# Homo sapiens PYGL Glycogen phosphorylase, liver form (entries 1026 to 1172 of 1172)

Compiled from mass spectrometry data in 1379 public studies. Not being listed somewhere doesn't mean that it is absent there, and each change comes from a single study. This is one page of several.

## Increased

7 days after wounding vs 1 day after wounding — full-thickness skin biopsies from leg wounds of healthy older adults — 1.5× (n=14)
periprosthetic joint infection vs non-infectious arthroplasty failure — sonicate fluid from arthroplasty components removed at revision surgery from people — 3.5× (n=24)
4 days vs 0 min of differentiation — human pluripotent stem cells differentiating into cerebral organoids — 1.5× (n=4)
postoperative leakage vs no leakage, day 3 after surgery — postoperative abdominal drain fluid from patients after pancreatic surgery — 1.9× (n=14)
hypoxia vs normoxia, both at pH 7.4 — human SW1222 colorectal cancer cells — 1.7× (n=3)
hypoxia vs normoxia, both at pH 6.4 — human SW1222 colorectal cancer cells — 2× (n=3)
SW620 vs SW480 cells — human SW620 colorectal adenocarcinoma cells vs human SW480 colorectal adenocarcinoma cells — 1.5× (n=3)
hTERT and SV40 T antigen immortalized vs wild type — human TIG-3 diploid fibroblasts — 1.6× (n=4)
c-Myc transformed vs hTERT/SV40 immortalized — human TIG-3 diploid fibroblasts — 2× (n=4)
hTERT and SV40 T antigen immortalization vs parental cells — human TIG-3 diploid fibroblasts and derived cell lines — 2.2× (n=4)
c-Myc transformation vs hTERT/SV40 immortalized cells — human TIG-3 diploid fibroblasts and derived cell lines — 1.8× (n=4)
temozolomide for 6 days vs untreated — human U251 glioblastoma cells under continuous temozolomide treatment — 1.6× (n=5)

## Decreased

long-term zinc treatment vs untreated — human 22Rv1 prostate cancer cells — 9.6× (n=3)
22Rv1 prostate cancer cells vs benign RWPE-1 cells, both in MEM — human 22Rv1 prostate cancer cells vs human RWPE-1 benign prostate epithelial cells — 2.8× (n=3)
adrenocortical tumour vs normal adrenal tissue — adrenal gland tissue from children — 2.2× (n=32)
SARS-CoV-2 infection vs mock — primary human brain astrocytes cultured from healthy cortical tissue — 1.7× (n=3)
HIV-1 and SARS-CoV-2 co-infection vs mock — primary human brain astrocytes cultured from healthy cortical tissue — 2× (n=3)
EBV infection (4 days) vs uninfected — primary B cells isolated from human peripheral blood and cultured — 1.6× (n=3)
EBV infection (7 days) vs uninfected — primary B cells isolated from human peripheral blood and cultured — 1.6× (n=3)
EBV infection (14 days) vs uninfected — primary B cells isolated from human peripheral blood and cultured — 1.3× (n=3)
ARDS vs healthy control — sorted CD14++CD16- classical blood monocytes of adults — 2× (n=4)
1 month after liposomal amphotericin B treatment vs active disease before treatment — plasma-derived extracellular vesicles from patients with visceral leishmaniasis — 2.2× (n=3, technical repeats)
triple-negative breast tumor vs matched adjacent non-tumor tissue — surgically resected breast tissue from patients with triple-negative breast cancer — 1.9× (n=9)
1% O2 vs 20% O2 for 7 days — primary human coronary artery endothelial cells cultured for 7 days — 1.5× (n=5)
cortical organoids (IDMA medium) vs undifferentiated iPSCs — 10-week cortical organoids differentiated from human induced pluripotent stem cells vs human induced pluripotent stem cells (UCLiOO017-A-1 line) — 2.2× (n=3)
cortical organoids (BrainPhys medium) vs undifferentiated iPSCs — 10-week cortical organoids differentiated from human induced pluripotent stem cells vs human induced pluripotent stem cells (UCLiOO017-A-1 line) — 4.6× (n=3)
everolimus vs DMSO — CT5-3hTERT cancer-associated fibroblast spheroids — 1.6× (n=3)
omipalisib vs DMSO — CT5-3hTERT cancer-associated fibroblast spheroids — 1.6× (n=3)
PIM3 overexpression vs empty vector control — stably transduced human cultured cells — 1.6× (n=3)
FBL knockdown vs scrambled control, 96 h — cultured human cells — 1.4× (n=3)
UVA irradiation (7 days) vs unirradiated — primary normal human epidermal keratinocytes (NHEK) expanded in culture — 1.5× (n=3)
BRG1 knockout after 8 months vs early time point — human HCT116 colorectal cancer cells — 1.8× (n=2)
cPDS vs untreated — human HEK293T cells — 1.5× (n=5)
HNF4A DNA-binding domain deletion vs wild type, at day 9 — hepatic progenitor cells (day 9 of differentiation) derived from human embryonic stem cells — 2.2× (n=4)
HNF4A DNA-binding domain deletion vs wild type, at day 16 — immature hepatocytes (day 16 of differentiation) derived from human embryonic stem cells — 1.7× (n=4)
serum-free substitute vs fetal bovine serum at seeding, 1 week culture — 3D spheroids of primary human hepatocytes — 2.1× (n=4)
day 4 vs day 0 of neuronal differentiation — H9 human embryonic stem cells differentiating into induced neurons by NGN2 induction — 1.3× (n=2)
day 6 vs day 0 of neuronal differentiation — H9 human embryonic stem cells differentiating into induced neurons by NGN2 induction — 1.7× (n=2)
day 10 vs day 0 of neuronal differentiation — H9 human embryonic stem cells differentiating into induced neurons by NGN2 induction — 1.4× (n=2)
day 12 vs day 0 of neuronal differentiation — H9 human embryonic stem cells differentiating into induced neurons by NGN2 induction — 1.6× (n=2)
day 7 of neuronal induction vs undifferentiated iPSCs — human iPSC-derived cells carrying doxycycline-inducible NGN2, cultured feeder-free — 3.6× (n=3)
day 14 of neuronal induction vs undifferentiated iPSCs — human iPSC-derived cells carrying doxycycline-inducible NGN2, cultured feeder-free — 2.2× (n=3)
iPSC 201B7 vs parental dermal fibroblasts — human induced pluripotent stem cells 201B7 vs human dermal fibroblasts HDF1388 in culture — 4.3× (n=3)
day 1 vs day 0 of doxycycline-induced NGN3 differentiation — human NGN3-inducible iPSC-derived neurons (NGN3m line) differentiated in culture — 1.7× (n=3)
day 3 vs day 0 of doxycycline-induced NGN3 differentiation — human NGN3-inducible iPSC-derived neurons (NGN3m line) differentiated in culture — 2.1× (n=3)
day 5 vs day 0 of doxycycline-induced NGN3 differentiation — human NGN3-inducible iPSC-derived neurons (NGN3m line) differentiated in culture — 3.7× (n=3)
day 5 vs day 3 of doxycycline-induced NGN3 differentiation — human NGN3-inducible iPSC-derived neurons (NGN3m line) differentiated in culture — 1.8× (n=3)
basal-out suspension culture vs Matrigel culture, both in differentiation medium for 6 days — human jejunal enteroids derived from adult stem cells — 3.8× (n=4)
apical-out suspension culture vs Matrigel culture, both in differentiation medium for 6 days — human jejunal enteroids derived from adult stem cells — 2.7× (n=4)
hepatocellular carcinoma tumor vs adjacent non-tumor tissue — liver tissue from patients with hepatocellular carcinoma — 5.4× (n=124)
hepatocellular carcinoma tumor vs matched adjacent non-tumor tissue — liver tissue of hepatocellular carcinoma patients — 4.8× (n=8)
lymphocyte-rich hepatocellular carcinoma vs adjacent normal tissue — formalin-fixed paraffin-embedded liver tissue from patients with hepatocellular carcinoma — 2.9× (n=13)
hepatocellular carcinoma tumor vs adjacent non-tumorous liver — immune cell-depleted cell pellets (tumor, hepatocyte and stromal cells) from liver tissue of patients with hepatocellular carcinoma — 5.5× (n=29)
severe alcohol-related hepatitis vs healthy liver — RIPA-soluble protein fraction of human liver tissue — 2.8× (n=11)
severe alcohol-related hepatitis vs alcohol-related cirrhosis — RIPA-soluble protein fraction of human liver tissue — 1.9× (n=12)
LNCaP prostate cancer cells vs benign RWPE-1 cells, both in MEM — human LNCaP prostate cancer cells vs human RWPE-1 benign prostate epithelial cells — 8.3× (n=3)
day 15 of differentiation vs day 0, wild type — human LUHMES cells differentiated towards neurons in culture — 3.8× (n=3)
large cell neuroendocrine carcinoma vs adenocarcinoma — early-stage non-small cell lung cancer tumours — 1.4× (n=10)
STARD7 shRNA knockdown vs control shRNA — human MCF7 breast cancer cells — 1.6× (n=3)
tamoxifen-resistant (TAMR) vs parental, both serum-starved and unstimulated — human MCF7 breast cancer cells — 2.2× (n=3)
tamoxifen-resistant (TAMR) cells with 4-hydroxytamoxifen vs parental cells in normal medium — human MCF7 breast cancer cells — 1.7× (n=3)
IFNγ (250 U/ml, 48 h) vs untreated — human MD55A3 melanoma cells — 3.4× (n=2)
M1 polarization (LPS + IFN-gamma) vs M2 polarization (IL-4 + IL-13) — in vitro polarized macrophages derived from blood monocytes of healthy donors — 1.7× (n=3)
DNMT3L knockout vs wild type — chromatin-enriched fraction of human H9 naive pluripotent stem cells — 2.1× (n=3)
neural progenitor cells vs pluripotent stem cells — neural progenitor cells differentiated from human induced pluripotent stem cells vs human induced pluripotent stem cells — 3.6× (n=6)
10 µM TBBPA vs DMSO (8 days) — in vitro differentiated human SGBS adipocytes — 1.8× (n=4)
10 µM TCBPA vs DMSO (8 days) — in vitro differentiated human SGBS adipocytes — 1.6× (n=4)
differentiated vs undifferentiated, wild type — human SH-SY5Y neuroblastoma cells — 2.8× (n=3)
ST8Sia2 siRNA silencing vs transfection reagent alone, both infected with T. cruzi — human SH-SY5Y neuroblastoma cells infected with Trypanosoma cruzi — 2.4× (n=3)
abrocitinib 4 weeks vs before treatment, lesional skin — skin tape strips from adults with moderate-to-severe atopic dermatitis, abrocitinib arm — 1.6× (n=11)
MPP8 knockout vs non-targeting control — human SK-N-BE2 neuroblastoma cells expressing Cas9 — 1.8× (n=3)
synovial sarcoma vs undifferentiated pleomorphic sarcoma — formalin-fixed paraffin-embedded soft tissue sarcoma tumours from patients — 1.6× (n=8)
Sertoli cell only syndrome vs obstructive azoospermia with normal spermatogenesis — formalin-fixed paraffin-embedded testis biopsies from men with azoospermia — 1.7× (n=9)
Sertoli cell only syndrome vs hypospermatogenesis — formalin-fixed paraffin-embedded testis biopsies from men with azoospermia — 1.6× (n=9)
TNF plus cycloheximide (24 h) vs before treatment — culture supernatant of human THP-1 cells — 2.3× (n=4)
CPSF6 knockdown vs non-silencing control, both at 37 °C — human U-2 OS osteosarcoma cells — 2× (n=4)
CPSF6 knockdown vs non-silencing control, both at 32 °C — human U-2 OS osteosarcoma cells — 1.7× (n=4)
CPSF6 knockdown vs non-silencing control, both at 39 °C — human U-2 OS osteosarcoma cells — 1.7× (n=4)
32 °C vs 37 °C in non-silencing control cells — human U-2 OS osteosarcoma cells — 1.6× (n=4)
TBXT-inhibiting DARPin D4 vs control DARPin E3_5, both with non-targeting sgRNA — human UM-Chor1 chordoma cells expressing Cas9 — 1.6× (n=3)

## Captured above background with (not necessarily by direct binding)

FLAG-SPSB1 pull-down vs empty vector pull-down — anti-FLAG pull-downs from human 293FT cells — quantified only in SPSB1 bait (n=4)
nanoparticle set A enrichment vs no nanoparticles — human cerebrospinal fluid peptides in the flow-through of mixed-mode anion exchange glycopeptide enrichment — 6.1× (n=2)
BirA-ADAR1 p110 vs BirA-GFP, both poly(I:C) treated — BioID proximity-labeling pull-downs from human Flp-In T-REx 293 cells — quantified only in p110 poly(I:C) (n=3)
E273T envelope pull-down vs control pull-down — anti-FLAG pull-downs from human HaCaT keratinocytes expressing FLAG-tagged dengue virus envelope protein — 5.3× (n=3)
PP1alpha pull-down vs GFP alone — Strep-Tactin pull-downs from human HEK293 Flp-In T-REx cells stably expressing Strep-HA tagged bait proteins — 24× (n=3)
GFP-NRBP1 pull-down vs wild-type cells (no GFP), untreated — anti-GFP pull-downs from human HEK293 cells — 2.1× (n=5, technical repeats)
APEX2-SEC16A vs APEX2 alone, in TECPR2 mutant cells — human 293T cells expressing APEX2 alone or APEX2-tagged ER exit site components — 2.3× (n=4)
APEX2-SEC24A vs APEX2 alone, in TECPR2 mutant cells — human 293T cells expressing APEX2 alone or APEX2-tagged ER exit site components — 2× (n=4)
SFB-FAM134B pull-down vs SFB-empty pull-down, both with non-targeting siRNA — pull-downs of SFB-tagged proteins from human HEK293T cells — 2.4× (n=3)
FLAG-USP19 pull-down vs FLAG-MXRA8 pull-down — anti-FLAG pull-downs from human HEK293T cells — 2.4× (n=4)
NUDT5 Y74F-3xFlag pull-down vs untagged control pull-down — anti-FLAG pull-downs from human HEK293T cells — 3.4× (n=3, technical repeats)
HSP27 immunoprecipitation vs beads-only control — anti-HSP27 immunoprecipitations from human PC-3 prostate cancer cells — 2× (n=3)
YFP-PML pull-down vs wild-type control pull-down, both treated with 1 uM arsenic for 2 h — anti-GFP nanobody pull-downs from nuclear extracts of human U2OS cells — quantified only in YFP-PML arsenic (n=4)

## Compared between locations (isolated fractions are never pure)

embryonal carcinoma cells vs foreskin fibroblasts — Homo sapiens — 2.3× lower (n=3)
primary adipocytes vs stromal vascular fraction — Homo sapiens — 7.8× higher (n=7)
milk fat globule membrane fraction vs intact milk fat globules — washed milk fat globules from human breast milk — 3.4× lower (n=12)
P1 subpopulation vs unfractionated bulk sEVs — Homo sapiens cardiac progenitor cells extracellular vesicles — 1.5× lower (n=4)
CD8+ T cells vs B cells — Homo sapiens — 1.5× higher (n=4)
nucleus vs cytoplasm in mock-infected cells — Homo sapiens cultured cells — 9.2× lower (n=4)
cultured fibroblasts vs cultured keratinocytes — Homo sapiens — 4.7× lower (n=5)
exomeres vs extracellular vesicle pellet, 2D culture — conditioned medium of human DiFi colorectal cancer cells — 7× higher (n=3)
supermeres vs extracellular vesicle pellet, 2D culture — conditioned medium of human DiFi colorectal cancer cells — 5.6× higher (n=3)
exomeres vs extracellular vesicle pellet, 3D culture — conditioned medium of human DiFi colorectal cancer cells — 2.1× higher (n=3)
fibroblasts vs embryonic stem cells — Homo sapiens — 2.2× lower (n=3)
fibroblastic foci vs IPF alveoli — laser-capture microdissected formalin-fixed lung tissue from humans — 3.1× higher (n=12)
fibroblasts vs iPSCs — Homo sapiens — 1.7× higher (n=3)
foreskin fibroblasts vs H9 embryonic stem cells — Homo sapiens — 1.5× higher (n=3)
foreskin fibroblasts vs HS980 embryonic stem cells — Homo sapiens — 1.7× higher (n=3)
nuclear vs cytoplasmic fraction, mock-infected — Homo sapiens foreskin fibroblasts — 3.4× lower (n=3)
yellow vs red HAVOC partition — FFPE IDH-wild-type glioblastoma tissue sections — 1.9× higher (n=3)
immortalized HCMEC/D3 cells vs primary HBMVEC — Homo sapiens — 2× higher (n=3)
HCT116 vs HCT15 cells, both with BSA vehicle — Homo sapiens — 9.2× higher (n=6)
nuclear fraction vs cytoplasmic fraction — Homo sapiens HEK293F cells — 6.4× lower (n=4)
hepatic stellate cells vs hepatocytes — Homo sapiens — 21× lower (n=3)
HepG2 cells vs PH5CH hepatocytes — Homo sapiens — 1.7× higher (n=3)
HLE cells vs PH5CH hepatocytes — Homo sapiens — 1.6× higher (n=3)
KURAMOCHI vs OVSAHO cells — Homo sapiens — 1.9× higher (n=6)
KURAMOCHI vs NIHOVCAR3 cells — Homo sapiens — 4.4× higher (n=6)
KURAMOCHI vs CAOV3 cells — Homo sapiens — 1.7× lower (n=6)
liver sinusoidal endothelial cells vs hepatocytes — Homo sapiens — 19× lower (n=3)
low-density vs normal-density neutrophils, both from G-CSF-treated donors — Homo sapiens — 3.1× lower (n=6)
low-density vs normal-density neutrophils, both after surgery — Homo sapiens — 2.2× lower (n=4)
MCF-7 vs HEK293 cells — Homo sapiens — 1.5× higher (n=3)
MoVes vs small EVs — extracellular vesicles from human MDA-MB-231 breast cancer cells — 1.7× lower (n=3)
monocytes vs CD8+ T cells — Homo sapiens — 2.1× higher (n=4)
nucleus vs whole cell input — human neural stem cells — 3.1× lower (n=4)
nucleus vs cytosol — human neural stem cells — 3.9× lower (n=4)
hSYN1::dTomato+ neurons vs SOX2::EGFP+ progenitors at day 60 — Homo sapiens — 1.3× lower (n=3)
hSYN1::dTomato+ neurons vs SOX2::EGFP+ progenitors at day 90 — Homo sapiens — 2.8× lower (n=3)
hSYN1::dTomato+ neurons vs SOX2::EGFP+ progenitors at day 120 — Homo sapiens — 1.9× lower (n=3)
islets vs exocrine tissue, non-pregnant — Homo sapiens — 3× lower (n=6)
stroma vs tumor epithelium — Homo sapiens — 2.8× higher (n=15)
PC3 vs 22RV1 cells, both vehicle controls in full medium — Homo sapiens — 4.1× higher (n=2)
RKO cells vs iPSCs — Homo sapiens — 1.6× higher (n=3)
large extracellular vesicles vs cell lysate — human SW480 colorectal cancer cells — 1.8× higher (n=3)
small membrane-bound remnants vs cell lysate — human SW480 colorectal cancer cells — 2.6× higher (n=3)
large extracellular vesicles vs cell lysate — human SW620 colorectal cancer cells — 1.9× higher (n=3)
small membrane-bound remnants vs cell lysate — human SW620 colorectal cancer cells — 2.2× higher (n=3)
type 2 vs type 1 fibres, before training — Homo sapiens — 2× higher (n=5)
whole adipose tissue vs stromal vascular fraction — Homo sapiens — 4.9× higher (n=7)

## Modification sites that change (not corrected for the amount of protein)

K29 acetylation (P06737): HDAC3 knockout with catalytically inactive HDAC3 vs wild type — human HAP1 cells — 1.7× lower (n=3)
K29 acetylation (P06737): KANSL2 knockout vs wild type — human JJN3 multiple myeloma cells — 2.7× lower (n=4)
K316 acetylation (P06737): HDAC3 knockout with catalytically inactive HDAC3 vs wild type — human HAP1 cells — 1.5× lower (n=3)
K787 acetylation (P06737): HDAC3 knockout with catalytically inactive HDAC3 vs wild type — human HAP1 cells — 1.4× lower (n=3)
S430 phosphorylation (P06737): 10% serum (10 min) vs untreated — human HaCaT cells — 1.6× higher (n=4)
S430 phosphorylation (P06737): glucagon vs vehicle — human hepatocellular carcinoma cells, phosphopeptide-enriched — 3.9× higher (n=4)
Y76 phosphotyrosine (P06737): CRP-XL (10 µg/ml, 5 min) vs resting — washed blood platelets from healthy adult volunteers — 1.9× lower (n=5)